Gallus gallus SNTB1 (Syntrophin beta 1)

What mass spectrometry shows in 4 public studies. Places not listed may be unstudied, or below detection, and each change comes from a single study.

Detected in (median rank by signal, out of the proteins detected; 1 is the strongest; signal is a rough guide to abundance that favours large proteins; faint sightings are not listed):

  bursa of Fabricius (Gallus gallus with Reticuloendotheliosis virus) | #2200 of 5600 (1 study)
  liver | #2900 of 5300 (1 study)
  brain | #3800 of 6300 (1 study)

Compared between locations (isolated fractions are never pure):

  migrasomes (trypsin) vs cell body — Gallus gallus embryo cells — 1.6× higher (n=2)